# Lipids of the hypothalamus in aged C57BL/6N mice (reversed-phase negative mode)

The hypothalamus was dissected from perfused 92-week-old male and female wild-type C57BL/6N mice, and its lipids were measured by reversed-phase chromatography with negative-mode mass spectrometry. Negative mode favours free fatty acids and acidic or ethanolamine phospholipids.

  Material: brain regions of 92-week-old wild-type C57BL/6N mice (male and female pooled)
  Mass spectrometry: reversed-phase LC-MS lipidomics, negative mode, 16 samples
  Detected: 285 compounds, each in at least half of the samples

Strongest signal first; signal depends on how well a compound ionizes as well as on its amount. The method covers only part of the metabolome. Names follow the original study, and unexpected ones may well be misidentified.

| rank | name |
| --- | --- |
| 1 | FA 18:0 |
| 2 | Arachidonic acid |
| 3 | PE 18:0_22:6 |
| 4 | PI 18:0_20:4 |
| 5 | PE O-40:7 |
| 6 | GlcCer 18:1;O2/24:1 |
| 7 | PE O-36:3 or PE P-36:2 |
| 8 | PE 18:0_20:4 |
| 9 | Cer 36:1;O2 |
| 10 | Docosahexaenoic acid |
| 11 | PS 18:0_22:6 |
| 12 | PE P-36:1 or PE O-36:2 |
| 13 | PE 18:0_18:1 |
| 14 | PC 34:1 |
| 15 | PE O-41:2 or PE P-41:1 |
| 16 | PE O-38:3 or PE P-38:2 |
| 17 | PS 18:0_18:1 |
| 18 | PE P-38:4 or PE O-38:5 |
| 19 | PE P-34:1 or PE O-34:2 |
| 20 | PE O-38:6 or PE P-38:5 |
| 21 | PE O-38:2 or PE P-38:1 |
| 22 | PE 18:1_18:1 |
| 23 | PE O-40:6 or PE P-40:5 |
| 24 | PE O-40:8 or PE P-40:7 |
| 25 | PI 16:0_20:4 |
| 26 | PE 16:0_18:1 |
| 27 | PE 18:1_20:4 |
| 28 | PE 18:0_22:4 |
| 29 | FA 20:1 |
| 30 | FA 22:4 |
| 31 | PE O-38:5 or PE P-38:4 |
| 32 | PS 18:1_18:1 |
| 33 | PI 18:1_20:4 |
| 34 | PE 18:1_22:6 |
| 35 | PC 38:6 |
| 36 | GlcCer 18:1;O2/22:0 |
| 37 | Cer 42:2;O2 |
| 38 | PS 18:0_20:4 |
| 39 | PC 36:4 |
| 40 | PI 16:0_18:1 |
| 41 | PC 38:4 |
| 42 | PG 16:0_18:1 |
| 43 | GlcCer 41:1;O2 |
| 44 | PE O-36:5 or PE P-36:4 |
| 45 | Cer 38:1;O2 |
| 46 | Palmitoleic acid |
| 47 | PC 36:2 |
| 48 | SM 42:2;O2 |
| 49 | Dihomo-gamma-linolenic acid |
| 50 | PE O-18:0_22:4 |
| 51 | PI 18:0_22:6 |
| 52 | Linoleic acid |
| 53 | PI 18:0_22:4 |
| 54 | PE 22:4_22:6 |
| 55 | PI 16:0_20:1 |
| 56 | FA 24:0 |
| 57 | PE O-16:0_22:4 |
| 58 | PE O-16:0_20:4 |
| 59 | PS 16:0_18:1 |
| 60 | LPE 20:4 |
| 61 | Nervonic acid |
| 62 | PE O-40:3 or PE P-40:2 |
| 63 | PE O-18:0_20:4 |
| 64 | PI 16:0_22:6 |
| 65 | PG 22:6_22:6 |
| 66 | PE 18:0_20:1 |
| 67 | PE O-34:1 or PE P-34:0 |
| 68 | Arachidic acid |
| 69 | Margaric acid |
| 70 | PE O-16:0_18:1 |
| 71 | Erucic acid |
| 72 | PC 34:2 |
| 73 | Cer 34:1;O2 |
| 74 | PE 18:1_20:1 |
| 75 | LPE 22:4 |
| 76 | PE 16:0_22:4 |
| 77 | PE P-40:5 or PE O-40:6 |
| 78 | GlcCer 38:1;O2 |
| 79 | OxPS 18:0_20:5+3O |
| 80 | Behenic acid |
| 81 | FA 20:3 |
| 82 | PE O-18:0_18:1 |
| 83 | PE P-38:3 or PE O-38:4 |
| 84 | PE 18:1_20:2 or PE 20:1_18:2 |
| 85 | PE P-40:4 or PE O-40:5 |
| 86 | PE O-39:7 or PE P-39:6 |
| 87 | PE O-42:7 or PE P-42:6 |
| 88 | PG 18:0_20:4 |
| 89 | Cer 40:1;O2 |
| 90 | LPI 18:0 |
| 91 | PS 16:0_22:5 |
| 92 | SM 38:1;O2 |
| 93 | PE O-40:7 or PE P-40:6 |
| 94 | PE 18:0_22:5 |
| 95 | PE O-36:2 or PE P-36:1 |
| 96 | PS 18:0_20:3 |
| 97 | Cholesterol sulfate |
| 98 | PE O-18:0_20:1 |
| 99 | PE O-40:2 or PE P-40:1 |
| 100 | FA 23:0 |
| 101 | PE 20:1_20:4 |
| 102 | PC O-34:1 |
| 103 | PE O-42:5 or PE P-42:4 |
| 104 | SM 36:2;O2 |
| 105 | PE O-34:3 or PE P-34:2 |
| 106 | PS 22:6_22:6 |
| 107 | GlcCer 34:2;O2 |
| 108 | FA 20:2 |
| 109 | PG 16:0_16:0 |
| 110 | PE O-35:2 or PE P-35:1 |
| 111 | PE O-42:6 or PE P-42:5 |
| 112 | FA 22:5 |
| 113 | PS 18:0_22:5 |
| 114 | PE O-40:5 or PE P-40:4 |
| 115 | Lauric acid |
| 116 | PE O-38:4 or PE P-38:3 |
| 117 | PI 16:0_16:0 |
| 118 | PE 34:2 |
| 119 | PS 18:0_20:1 |
| 120 | PC O-34:2 |
| 121 | PG 16:0_20:4 |
| 122 | FA 9:0 |
| 123 | PC 40:4 |
| 124 | PC 38:2 |
| 125 | EPA |
| 126 | Pentadecylic acid |
| 127 | FA 24:4 |
| 128 | FA 19:0 |
| 129 | FA 17:1 |
| 130 | FA 26:1 |
| 131 | PE 16:0_16:0 |
| 132 | PE O-39:5 or PE P-39:4 |
| 133 | PE 17:0_22:6 |
| 134 | PE O-32:1 or PE P-32:0 |
| 135 | PS 40:7 |
| 136 | PE O-42:3 or PE P-42:2 |
| 137 | PS 18:1_20:1 |
| 138 | PE O-37:3 or PE P-37:2 |
| 139 | PG 18:0_18:1 |
| 140 | PE O-37:2 or PE P-37:1 |
| 141 | Cerotic acid |
| 142 | PI 18:0_18:2 |
| 143 | PE O-42:8 or PE P-42:7 |
| 144 | OxPE 18:1_20:3+1O |
| 145 | PE 20:0_22:6 |
| 146 | FA 21:0 |
| 147 | PG 18:1_18:1 |
| 148 | FA 22:3 |
| 149 | PE O-40:4 or PE P-40:3 |
| 150 | PE 18:2_20:4 |
| 151 | PG 20:4_22:6 |
| 152 | FA 19:1 |
| 153 | FA 25:0 |
| 154 | PE O-37:5 or PE P-37:4 |
| 155 | PE 16:0_16:1 |
| 156 | PE O-36:1 or PE P-36:0 |
| 157 | PE O-40:9 or PE P-40:8 |
| 158 | PS 22:4_22:6 |
| 159 | PS 18:1_22:1 |
| 160 | PE 18:0_20:2 |
| 161 | PE O-38:7 or PE P-38:6 |
| 162 | PE P-39:1 or PE O-39:2 |
| 163 | PI 17:0_20:4 |
| 164 | PE O-32:2 or PE P-32:1 |
| 165 | PE 18:1_22:1 |
| 166 | PI 18:1_22:6 |
| 167 | PI 20:1_20:4 |
| 168 | LPI 20:4 |
| 169 | PE 20:0_20:4 |
| 170 | Cer 40:2;O2 |
| 171 | PC 38:3 |
| 172 | PE O-38:1 or PE P-38:0 |
| 173 | PE O-18:0_16:0 |
| 174 | Cer 34:2;O2 |
| 175 | PS 22:0_18:1 |
| 176 | PE 20:4_22:4 |
| 177 | PS 18:1_24:1 |
| 178 | Capric acid |
| 179 | PG 18:1_20:4 |
| 180 | SM 36:0;O2 |
| 181 | PE 18:0_22:1 |
| 182 | PS 17:0_18:1 |
| 183 | PS 17:1_18:1 |
| 184 | PI 16:0_20:3 |
| 185 | LPG 18:1 |
| 186 | LPI 16:0 |
| 187 | PE O-22:2_22:4 or PE P-22:1_22:4 |
| 188 | PI 18:0_20:1 |
| 189 | PE 18:1_18:3 |
| 190 | PS O-19:0_18:1 |
| 191 | FA 24:6 |
| 192 | FA 18:2 |
| 193 | PE O-35:3 or PE P-35:2 |
| 194 | PS 20:1_22:6 |
| 195 | PG 16:0_22:6 |
| 196 | PI 16:0_20:5 |
| 197 | PS 16:0_20:4 |
| 198 | Montanic acid |
| 199 | PS 22:5_22:6 |
| 200 | PI O-18:1_20:4 or PI P-18:0_20:4 |
| 201 | GM3 36:1;O2 |
| 202 | LPS 22:6 |
| 203 | FA 22:2 |
| 204 | FA 15:0 |
| 205 | PE 18:1_24:1 |
| 206 | PI 20:4_20:4 |
| 207 | PG 20:4_20:4 |
| 208 | PS 20:4_22:6 |
| 209 | PS O-18:1_22:6 or PS P-18:0_22:6 |
| 210 | PG 17:0_18:1 |
| 211 | PE 24:0_18:1 |
| 212 | PI 16:0_18:2 |
| 213 | PI 18:2_20:4 |
| 214 | SM 40:1;O2 |
| 215 | PC O-36:3 |
| 216 | LPE 22:5 |
| 217 | PI O-16:0_20:4 |
| 218 | PE 19:0_20:4 |
| 219 | LPC 18:0 |
| 220 | PE 17:1_18:1 |
| 221 | PE O-42:4 or PE P-42:3 |
| 222 | PS 20:4_20:4 |
| 223 | LPS 18:0 |
| 224 | PG 18:0_22:6 |
| 225 | FA 24:5 |
| 226 | PE O-17:0_22:6 |
| 227 | PE O-18:0_22:1 |
| 228 | FA 36:4 |
| 229 | PI 20:3_20:4 |
| 230 | PE 34:3 |
| 231 | PS 15:1_18:1 |
| 232 | PE O-42:2 or PE P-42:1 |
| 233 | FA 13:0 |
| 234 | PI O-18:0_20:4 |
| 235 | PI 20:4_22:6 |
| 236 | LPG 22:6 |
| 237 | PE O-36:4 or PE P-36:3 |
| 238 | PE 23:0_18:1 |
| 239 | PI O-18:2_20:4 or PI P-18:1_20:4 |
| 240 | FA 24:2 |
| 241 | PA 16:0_18:1 |
| 242 | PG 18:1_22:6 |
| 243 | PI 19:0_20:4 |
| 244 | PG 22:4_22:6 |
| 245 | FA 38:6 |
| 246 | Physeteric acid |
| 247 | FA 21:1 |
| 248 | PC O-36:4 |
| 249 | PE 18:1_19:1 |
| 250 | PG 18:1_18:2 |
| 251 | PG 16:1_18:1 |
| 252 | PE O-36:6 or PE P-36:5 |
| 253 | Cer 42:1;O2 |
| 254 | LPS 18:1 |
| 255 | PG 22:5_22:6 |
| 256 | PE 36:0 |
| 257 | Cer 34:0;O2 |
| 258 | SM 42:3;O2 |
| 259 | Cer 40:0;O2 |
| 260 | PE O-33:2 or PE P-33:1 |
| 261 | PE O-37:7 or PE P-37:6 |
| 262 | FA 11:0 |
| 263 | PE 14:0_22:6 |
| 264 | PI 16:0_16:1 |
| 265 | PI O-16:0_22:6 |
| 266 | FA 16:3 |
| 267 | Linolenic acid |
| 268 | PS 41:6 |
| 269 | FA 15:1 |
| 270 | FA 16:2 |
| 271 | PC O-36:5 |
| 272 | PE O-18:0_20:0 |
| 273 | PI 14:0_16:0 |
| 274 | PI 17:0_22:6 |
| 275 | Cer 32:1;O2 |
| 276 | PG 16:0_17:0 |
| 277 | PE O-40:1 or PE P-40:0 |
| 278 | PE 20:1_20:2 or PE 18:1_22:2 |
| 279 | PI 18:0_22:5 |
| 280 | LPI 22:6 |
| 281 | FAHFA 16:0/2:0 |
| 282 | FA 16:4 |
| 283 | LPE 14:0 |
| 284 | PA 16:0_20:4 |
| 285 | Cer 33:1;O2 |

Stearic and arachidonic acids lead, followed by PE 18:0_22:6, PI 18:0_20:4 and a series of ether-linked PE plasmalogens. HexCer 18:1;O2/24:1, most likely galactosylceramide from myelin, is among the top signals, fitting the fibre tracts that run through the hypothalamus.